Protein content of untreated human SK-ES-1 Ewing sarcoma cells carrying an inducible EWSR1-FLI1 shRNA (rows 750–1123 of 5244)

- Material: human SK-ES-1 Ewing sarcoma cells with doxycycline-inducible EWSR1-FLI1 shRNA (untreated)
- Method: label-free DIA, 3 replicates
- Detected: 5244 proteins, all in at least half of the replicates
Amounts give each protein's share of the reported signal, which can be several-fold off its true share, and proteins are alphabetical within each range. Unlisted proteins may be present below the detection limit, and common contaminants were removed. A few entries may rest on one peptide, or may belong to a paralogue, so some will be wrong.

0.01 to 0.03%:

| gene name | description |
| --- | --- |
| ABCF2 | ATP-binding cassette sub-family F member 2 |
| ACADM | Medium-chain specific acyl-CoA dehydrogenase, mitochondrial |
| ACADVL | Very long-chain specific acyl-CoA dehydrogenase, mitochondrial |
| ACAT1 | Acetyl-CoA acetyltransferase, mitochondrial |
| ACTL6A | Actin-like protein 6A |
| ACTR1A | Alpha-centractin |
| ADK | Adenosine kinase |
| ADSL | Adenylosuccinate lyase |
| ADSS2 | Adenylosuccinate synthetase isozyme 2 |
| AGK | Acylglycerol kinase, mitochondrial |
| AGL | Glycogen debranching enzyme |
| AIMP2 | Aminoacyl tRNA synthase complex-interacting multifunctional protein 2 |
| AK1 | Adenylate kinase isoenzyme 1 |
| ALDH16A1 | Aldehyde dehydrogenase family 16 member A1 |
| ALDH1A1 | Aldehyde dehydrogenase 1A1 |
| ALDH3A2 | Aldehyde dehydrogenase family 3 member A2 |
| AMPD2 | AMP deaminase 2 |
| ANP32A | Acidic leucine-rich nuclear phosphoprotein 32 family member A |
| AP1B1 | AP-1 complex subunit beta-1 |
| AP2A2 | AP-2 complex subunit alpha-2 |
| AP2B1 | AP-2 complex subunit beta |
| AP2M1 | AP-2 complex subunit mu |
| AP3B1 | AP-3 complex subunit beta-1 |
| APAF1 | Apoptotic protease-activating factor 1 |
| APEH | Acylamino-acid-releasing enzyme |
| APMAP | Adipocyte plasma membrane-associated protein |
| ARCN1 | Coatomer subunit delta |
| ARFGEF2 | Brefeldin A-inhibited guanine nucleotide-exchange protein 2 |
| ARIH2 | E3 ubiquitin-protein ligase ARIH2 |
| ARPC4 | Actin-related protein 2/3 complex subunit 4 |
| ASAP2 | Arf-GAP with SH3 domain, ANK repeat and PH domain-containing protein 2 |
| ASNS | Asparagine synthetase [glutamine-hydrolyzing] |
| ASS1 | Argininosuccinate synthase |
| ATAD3A | ATPase family AAA domain-containing protein 3A |
| ATL3 | Atlastin-3 |
| ATP5MG | ATP synthase F(0) complex subunit g, mitochondrial |
| ATP5PB | ATP synthase peripheral stalk subunit b, mitochondrial |
| ATP6V1A | V-type proton ATPase catalytic subunit A |
| ATP6V1B2 | V-type proton ATPase subunit B, brain isoform |
| ATXN2L | Ataxin-2-like protein |
| BARD1 | BRCA1-associated RING domain protein 1 |
| BBS9 | Protein PTHB1 |
| BCAT1 | Branched-chain-amino-acid aminotransferase, cytosolic |
| BCLAF1 | Bcl-2-associated transcription factor 1 |
| BLMH | Bleomycin hydrolase |
| BLOC1S6 | Biogenesis of lysosome-related organelles complex 1 subunit 6 |
| BPNT1 | 3'(2'),5'-bisphosphate nucleotidase 1 |
| BZW1 | eIF5-mimic protein 2 |
| BZW2 | eIF5-mimic protein 1 |
| CAPZA2 | F-actin-capping protein subunit alpha-2 |
| CAT | Catalase |
| CAV1 | Caveolin-1 |
| CBR1 | Carbonyl reductase [NADPH] 1 |
| CBX3 | Chromobox protein homolog 3 |
| CBX5 | Chromobox protein homolog 5 |
| CCDC47 | PAT complex subunit CCDC47 |
| CHMP4A | Charged multivesicular body protein 4a |
| CHORDC1 | Cysteine and histidine-rich domain-containing protein 1 |
| CIRBP | Cold-inducible RNA-binding protein |
| CLN5 | Bis(monoacylglycero)phosphate synthase CLN5 |
| CLPTM1 | Putative lipid scramblase CLPTM1 |
| CLPX | ATP-dependent clpX-like chaperone, mitochondrial |
| CLUH | Clustered mitochondria protein homolog |
| CMPK1 | UMP-CMP kinase |
| CNDP2 | Cytosolic non-specific dipeptidase |
| CNN3 | Calponin-3 |
| CNOT1 | CCR4-NOT transcription complex subunit 1 |
| COL14A1 | Collagen alpha-1(XIV) chain |
| COMT | Catechol O-methyltransferase |
| COPE | Coatomer subunit epsilon |
| COPS4 | COP9 signalosome complex subunit 4 |
| CORO1B | Coronin-1B |
| CORO1C | Coronin-1C |
| COX4I1 | Cytochrome c oxidase subunit 4 isoform 1, mitochondrial |
| CPNE3 | Copine-3 |
| CPSF1 | Cleavage and polyadenylation specificity factor subunit 1 |
| CPSF6 | Cleavage and polyadenylation specificity factor subunit 6 |
| CPSF7 | Cleavage and polyadenylation specificity factor subunit 7 |
| CSNK2B | Casein kinase II subunit beta |
| CSTF3 | Cleavage stimulation factor subunit 3 |
| CTNND1 | Catenin delta-1 |
| CUL1 | Cullin-1 |
| CYCS | Cytochrome c |
| DAZAP1 | DAZ-associated protein 1 |
| DCTN1 | Dynactin subunit 1 |
| DCTN2 | Dynactin subunit 2 |
| DDX18 | ATP-dependent RNA helicase DDX18 |
| DDX24 | ATP-dependent RNA helicase DDX24 |
| DDX27 | Probable ATP-dependent RNA helicase DDX27 |
| DDX39A | ATP-dependent RNA helicase DDX39A |
| DDX47 | Probable ATP-dependent RNA helicase DDX47 |
| DDX54 | ATP-dependent RNA helicase DDX54 |
| DHX16 | Pre-mRNA-splicing factor ATP-dependent RNA helicase DHX16 |
| DHX30 | ATP-dependent RNA helicase DHX30 |
| DIAPH1 | Protein diaphanous homolog 1 |
| DKC1 | H/ACA ribonucleoprotein complex subunit DKC1 |
| DLAT | Dihydrolipoyllysine-residue acetyltransferase component of pyruvate dehydrogenase complex, mitochondrial |
| DLD | Dihydrolipoyl dehydrogenase, mitochondrial |
| DNAJA2 | DnaJ homolog subfamily A member 2 |
| DNM2 | Dynamin-2 |
| DPP3 | Dipeptidyl peptidase 3 |
| DPYSL3 | Dihydropyrimidinase-related protein 3 |
| DPYSL4 | Dihydropyrimidinase-related protein 4 |
| DSTN | Destrin |
| DYNC1I2 | Cytoplasmic dynein 1 intermediate chain 2 |
| DYNC1LI1 | Cytoplasmic dynein 1 light intermediate chain 1 |
| ECH1 | Delta(3,5)-Delta(2,4)-dienoyl-CoA isomerase, mitochondrial |
| EIF2A | Eukaryotic translation initiation factor 2A |
| EIF2B1 | Translation initiation factor eIF2B subunit alpha |
| EIF3J | Eukaryotic translation initiation factor 3 subunit J |
| EIF4A2 | Eukaryotic initiation factor 4A-II |
| ELAC2 | Zinc phosphodiesterase ELAC protein 2 |
| EML4 | Echinoderm microtubule-associated protein-like 4 |
| ERAL1 | GTPase Era, mitochondrial |
| ERP44 | Endoplasmic reticulum resident protein 44 |
| ETFA | Electron transfer flavoprotein subunit alpha, mitochondrial |
| ETFB | Electron transfer flavoprotein subunit beta |
| EWSR1 | RNA-binding protein EWS |
| FADS2 | Acyl-CoA 6-desaturase |
| FAM167B | Protein FAM167B |
| FLII | Protein flightless-1 homolog |
| FTSJ3 | pre-rRNA 2'-O-ribose RNA methyltransferase FTSJ3 |
| GAA | Lysosomal alpha-glucosidase |
| GAPVD1 | GTPase-activating protein and VPS9 domain-containing protein 1 |
| GLOD4 | Glyoxalase domain-containing protein 4 |
| GNAI2 | Guanine nucleotide-binding protein G(i) subunit alpha-2 |
| GNAI3 | Guanine nucleotide-binding protein G(i) subunit alpha-3 |
| GNL3 | Guanine nucleotide-binding protein-like 3 |
| GOT2 | Aspartate aminotransferase, mitochondrial |
| GPS1 | COP9 signalosome complex subunit 1 |
| GRSF1 | G-rich sequence factor 1 |
| GRWD1 | Glutamate-rich WD repeat-containing protein 1 |
| GSN | Gelsolin |
| GSPT1 | Eukaryotic peptide chain release factor GTP-binding subunit ERF3A |
| GSS | Glutathione synthetase |
| GSTM3 | Glutathione S-transferase Mu 3 |
| HACD3 | Very-long-chain (3R)-3-hydroxyacyl-CoA dehydratase 3 |
| HARS1 | Histidine--tRNA ligase, cytoplasmic |
| HAT1 | Histone acetyltransferase type B catalytic subunit |
| HDAC1 | Histone deacetylase 1 |
| HDAC2 | Histone deacetylase 2 |
| HEATR1 | HEAT repeat-containing protein 1 |
| HK2 | Hexokinase-2 |
| HM13 | Signal peptide peptidase |
| HOXC10 | Homeobox protein Hox-C10 |
| HPRT1 | Hypoxanthine-guanine phosphoribosyltransferase |
| HSD17B4 | Peroxisomal multifunctional enzyme type 2 |
| HSP90AA4P | Putative heat shock protein HSP 90-alpha A4 |
| HTATSF1 | 17S U2 SnRNP complex component HTATSF1 |
| IKBIP | Inhibitor of nuclear factor kappa-B kinase-interacting protein |
| IMPDH2 | Inosine-5'-monophosphate dehydrogenase 2 |
| INTS15 | Integrator complex subunit 15 |
| ITGB1 | Integrin beta-1 |
| KALRN | Kalirin |
| KATNAL2 | Katanin p60 ATPase-containing subunit A-like 2 |
| KDSR | 3-ketodihydrosphingosine reductase |
| KPNA4 | Importin subunit alpha-3 |
| KTN1 | Kinectin |
| KYAT3 | Kynurenine--oxoglutarate transaminase 3 |
| LBR | Delta(14)-sterol reductase LBR |
| LMAN2 | Vesicular integral-membrane protein VIP36 |
| LRRC40 | Leucine-rich repeat-containing protein 40 |
| MACF1 | Microtubule-actin cross-linking factor 1, isoforms 1/2/3/4/5 |
| MAGED2 | Melanoma-associated antigen D2 |
| MAGI3 | Membrane-associated guanylate kinase, WW and PDZ domain-containing protein 3 |
| MAPK1 | Mitogen-activated protein kinase 1 |
| MAT2B | Methionine adenosyltransferase 2 subunit beta |
| MDN1 | Midasin |
| ME2 | NAD-dependent malic enzyme, mitochondrial |
| MT-CO2 | Cytochrome c oxidase subunit 2 |
| MTCH2 | Mitochondrial carrier homolog 2 |
| MTREX | Exosome RNA helicase MTR4 |
| MYO1C | Unconventional myosin-Ic |
| NAMPT | Nicotinamide phosphoribosyltransferase |
| NAP1L4 | Nucleosome assembly protein 1-like 4 |
| NAT10 | RNA cytidine acetyltransferase |
| NCAPD2 | Condensin complex subunit 1 |
| NCAPG | Condensin complex subunit 3 |
| NCF2 | Neutrophil cytosol factor 2 |
| NDUFA12 | NADH dehydrogenase [ubiquinone] 1 alpha subcomplex subunit 12 |
| NDUFA9 | NADH dehydrogenase [ubiquinone] 1 alpha subcomplex subunit 9, mitochondrial |
| NDUFS2 | NADH dehydrogenase [ubiquinone] iron-sulfur protein 2, mitochondrial |
| NEDD4L | E3 ubiquitin-protein ligase NEDD4-like |
| NGFR | Tumor necrosis factor receptor superfamily member 16 |
| NIPSNAP2 | Protein NipSnap homolog 2 |
| NIT2 | Omega-amidase NIT2 |
| NME2 | Nucleoside diphosphate kinase B |
| NMT1 | Glycylpeptide N-tetradecanoyltransferase 1 |
| NOLC1 | Nucleolar and coiled-body phosphoprotein 1 |
| NPLOC4 | Nuclear protein localization protein 4 homolog |
| NSDHL | Sterol-4-alpha-carboxylate 3-dehydrogenase, decarboxylating |
| NT5C | 5'(3')-deoxyribonucleotidase, cytosolic type |
| NUCKS1 | Nuclear ubiquitous casein and cyclin-dependent kinase substrate 1 |
| NUDCD1 | NudC domain-containing protein 1 |
| NUDT21 | Cleavage and polyadenylation specificity factor subunit 5 |
| NUDT5 | ADP-sugar pyrophosphatase |
| NUP133 | Nuclear pore complex protein Nup133 |
| NUP214 | Nuclear pore complex protein Nup214 |
| NUP50 | Nuclear pore complex protein Nup50 |
| NUP98 | Nuclear pore complex protein Nup98-Nup96 |
| NVL | Nuclear valosin-containing protein-like |
| OGA | Protein O-GlcNAcase |
| OGDH | 2-oxoglutarate dehydrogenase complex component E1 |
| OPA1 | Dynamin-like GTPase OPA1, mitochondrial |
| OTUD4 | OTU domain-containing protein 4 |
| OXSR1 | Serine/threonine-protein kinase OSR1 |
| PABPC4 | Polyadenylate-binding protein 4 |
| PAFAH1B1 | Platelet-activating factor acetylhydrolase IB subunit beta |
| PAFAH1B2 | Platelet-activating factor acetylhydrolase IB subunit alpha2 |
| PAFAH1B3 | Platelet-activating factor acetylhydrolase IB subunit alpha1 |
| PAK2 | Serine/threonine-protein kinase PAK 2 |
| PAPSS1 | Bifunctional 3'-phosphoadenosine 5'-phosphosulfate synthase 1 |
| PARD3 | Partitioning defective 3 homolog |
| PC | Pyruvate carboxylase, mitochondrial |
| PCM1 | Pericentriolar material 1 protein |
| PDAP1 | 28 kDa heat- and acid-stable phosphoprotein |
| PDLIM5 | PDZ and LIM domain protein 5 |
| PDS5B | Sister chromatid cohesion protein PDS5 homolog B |
| PELP1 | Proline-, glutamic acid- and leucine-rich protein 1 |
| PES1 | Pescadillo homolog |
| PFKL | ATP-dependent 6-phosphofructokinase, liver type |
| PGAM4 | Probable phosphoglycerate mutase 4 |
| PGM1 | Phosphoglucomutase-1 |
| PGRMC1 | Membrane-associated progesterone receptor component 1 |
| PHYHD1 | Phytanoyl-CoA dioxygenase domain-containing protein 1 |
| PIK3CB | Phosphatidylinositol 4,5-bisphosphate 3-kinase catalytic subunit beta isoform |
| PKN2 | Serine/threonine-protein kinase N2 |
| PKP1 | Plakophilin-1 |
| PLCB4 | 1-phosphatidylinositol 4,5-bisphosphate phosphodiesterase beta-4 |
| PLCD1 | 1-phosphatidylinositol 4,5-bisphosphate phosphodiesterase delta-1 |
| PLCG1 | 1-phosphatidylinositol 4,5-bisphosphate phosphodiesterase gamma-1 |
| PLIN3 | Perilipin-3 |
| PLOD1 | Procollagen-lysine,2-oxoglutarate 5-dioxygenase 1 |
| PLS3 | Plastin-3 |
| PMPCA | Mitochondrial-processing peptidase subunit alpha |
| PMPCB | Mitochondrial-processing peptidase subunit beta |
| PMVK | Phosphomevalonate kinase |
| PNN | Pinin |
| PNP | Purine nucleoside phosphorylase |
| POLR2A | DNA-directed RNA polymerase II subunit RPB1 |
| POLR2B | DNA-directed RNA polymerase II subunit RPB2 |
| POP1 | Ribonucleases P/MRP protein subunit POP1 |
| POR | NADPH--cytochrome P450 reductase |
| PPA2 | Inorganic pyrophosphatase 2, mitochondrial |
| PPP1CB | Serine/threonine-protein phosphatase PP1-beta catalytic subunit |
| PPP5C | Serine/threonine-protein phosphatase 5 |
| PRDX4 | Peroxiredoxin-4 |
| PRKAR1A | cAMP-dependent protein kinase type I-alpha regulatory subunit |
| PRPF3 | U4/U6 small nuclear ribonucleoprotein Prp3 |
| PRPF4 | U4/U6 small nuclear ribonucleoprotein Prp4 |
| PRPF6 | Pre-mRNA-processing factor 6 |
| PRRC2A | Protein PRRC2A |
| PRRC2C | Protein PRRC2C |
| PSMA3 | Proteasome subunit alpha type-3 |
| PSMA7 | Proteasome subunit alpha type-7 |
| PSMB7 | Proteasome subunit beta type-7 |
| PSMD14 | 26S proteasome non-ATPase regulatory subunit 14 |
| PSMD4 | 26S proteasome non-ATPase regulatory subunit 4 |
| PSMD5 | 26S proteasome non-ATPase regulatory subunit 5 |
| PSMD6 | 26S proteasome non-ATPase regulatory subunit 6 |
| PSME1 | Proteasome activator complex subunit 1 |
| PSME2 | Proteasome activator complex subunit 2 |
| PSPC1 | Paraspeckle component 1 |
| PSPH | Phosphoserine phosphatase |
| PTPA | Serine/threonine-protein phosphatase 2A activator |
| PTPN11 | Tyrosine-protein phosphatase non-receptor type 11 |
| PYCR1 | Pyrroline-5-carboxylate reductase 1, mitochondrial |
| PYGB | Glycogen phosphorylase, brain form |
| RAB14 | Ras-related protein Rab-14 |
| RAB2A | Ras-related protein Rab-2A |
| RAB35 | Ras-related protein Rab-35 |
| RABGAP1 | Rab GTPase-activating protein 1 |
| RALGPS2 | Ras-specific guanine nucleotide-releasing factor RalGPS2 |
| RALY | RNA-binding protein Raly |
| RANBP2 | E3 SUMO-protein ligase RanBP2 |
| RBM25 | RNA-binding protein 25 |
| RBM3 | RNA-binding protein 3 |
| RBM39 | RNA-binding protein 39 |
| RDH11 | Retinol dehydrogenase 11 |
| RDX | Radixin |
| RNPS1 | RNA-binding protein with serine-rich domain 1 |
| RO60 | RNA-binding protein RO60 |
| RPA2 | Replication protein A 32 kDa subunit |
| RPA3 | Replication protein A 14 kDa subunit |
| RPAP3 | RNA polymerase II-associated protein 3 |
| RPL34 | Large ribosomal subunit protein eL34 |
| RPL37A | Large ribosomal subunit protein eL43 |
| RPRD2 | Regulation of nuclear pre-mRNA domain-containing protein 2 |
| RPS12 | Small ribosomal subunit protein eS12 |
| RRM2 | Ribonucleoside-diphosphate reductase subunit M2 |
| RTRAF | RNA transcription, translation and transport factor protein |
| SACS | Sacsin |
| SAFB | Scaffold attachment factor B1 |
| SAMD9 | Sterile alpha motif domain-containing protein 9 |
| SAR1A | Small COPII coat GTPase SAR1A |
| SART1 | U4/U6.U5 tri-snRNP-associated protein 1 |
| SCAMP3 | Secretory carrier-associated membrane protein 3 |
| SEC13 | Protein SEC13 homolog |
| SEC24C | Protein transport protein Sec24C |
| SF3B4 | Splicing factor 3B subunit 4 |
| SFXN1 | Sideroflexin-1 |
| SH3GL1 | Endophilin-A2 |
| SH3PXD2B | SH3 and PX domain-containing protein 2B |
| SKP1 | S-phase kinase-associated protein 1 |
| SLC25A24 | Mitochondrial adenyl nucleotide antiporter SLC25A24 |
| SLC25A5 | ADP/ATP translocase 2 |
| SLC25A6 | ADP/ATP translocase 3 |
| SLC3A2 | Amino acid transporter heavy chain SLC3A2 |
| SMARCA5 | SWI/SNF-related matrix-associated actin-dependent regulator of chromatin subfamily A member 5 |
| SMU1 | WD40 repeat-containing protein SMU1 |
| SNRPA1 | U2 small nuclear ribonucleoprotein A' |
| SNX5 | Sorting nexin-5 |
| SPTBN2 | Spectrin beta chain, non-erythrocytic 2 |
| SRCAP | Helicase SRCAP |
| SRP72 | Signal recognition particle subunit SRP72 |
| SRSF2 | Serine/arginine-rich splicing factor 2 |
| SRSF6 | Serine/arginine-rich splicing factor 6 |
| SSBP1 | Single-stranded DNA-binding protein, mitochondrial |
| SSR1 | Translocon-associated protein subunit alpha |
| SSR4 | Translocon-associated protein subunit delta |
| STT3A | Dolichyl-diphosphooligosaccharide--protein glycosyltransferase subunit STT3A |
| SUB1 | Activated RNA polymerase II transcriptional coactivator p15 |
| SUPT5H | Transcription elongation factor SPT5 |
| TAGLN2 | Transgelin-2 |
| TBRG4 | FAST kinase domain-containing protein 4 |
| TCF25 | Ribosome quality control complex subunit TCF25 |
| TECR | Very-long-chain enoyl-CoA reductase |
| TENM4 | Teneurin-4 |
| TGFBI | Transforming growth factor-beta-induced protein ig-h3 |
| THOC2 | THO complex subunit 2 |
| TIMM44 | Mitochondrial import inner membrane translocase subunit TIM44 |
| TMED10 | Transmembrane emp24 domain-containing protein 10 |
| TNPO3 | Transportin-3 |
| TOMM22 | Mitochondrial import receptor subunit TOM22 homolog |
| TOMM40 | Mitochondrial import receptor subunit TOM40 homolog |
| TOMM70 | Mitochondrial import receptor subunit TOM70 |
| TOPBP1 | DNA topoisomerase 2-binding protein 1 |
| TP53BP1 | TP53-binding protein 1 |
| TRIM25 | E3 ubiquitin/ISG15 ligase TRIM25 |
| TRIO | Triple functional domain protein |
| TRIP12 | E3 ubiquitin-protein ligase TRIP12 |
| TRIP6 | Thyroid receptor-interacting protein 6 |
| TSFM | Elongation factor Ts, mitochondrial |
| TSN | Translin |
| TSR1 | Pre-rRNA-processing protein TSR1 homolog |
| TUBAL3 | Tubulin alpha chain-like 3 |
| TWF1 | Twinfilin-1 |
| TWF2 | Twinfilin-2 |
| TXN | Thioredoxin |
| UBE2K | Ubiquitin-conjugating enzyme E2 K |
| UBE2M | NEDD8-conjugating enzyme Ubc12 |
| UBTF | Nucleolar transcription factor 1 |
| UCHL5 | Ubiquitin carboxyl-terminal hydrolase isozyme L5 |
| UFD1 | Ubiquitin recognition factor in ER-associated degradation protein 1 |
| UFL1 | E3 UFM1-protein ligase 1 |
| UGDH | UDP-glucose 6-dehydrogenase |
| UHRF1 | E3 ubiquitin-protein ligase UHRF1 |
| UNC45A | Protein unc-45 homolog A |
| USP15 | Ubiquitin carboxyl-terminal hydrolase 15 |
| USP39 | Ubiquitin carboxyl-terminal hydrolase 39 |
| UTP20 | Small subunit processome component 20 homolog |
| UTS2 | Urotensin-2 |
| VAT1 | Synaptic vesicle membrane protein VAT-1 homolog |
| VBP1 | Prefoldin subunit 3 |
| WAPL | Wings apart-like protein homolog |
| WDR3 | WD repeat-containing protein 3 |
| WDR77 | Methylosome protein WDR77 |
| XPO7 | Exportin-7 |
| XPOT | Exportin-T |
| YBX3 | Y-box-binding protein 3 |
| ZFR | Zinc finger RNA-binding protein |
| ZFYVE19 | Abscission/NoCut checkpoint regulator |
| ZNF326 | DBIRD complex subunit ZNF326 |
| ZYX | Zyxin |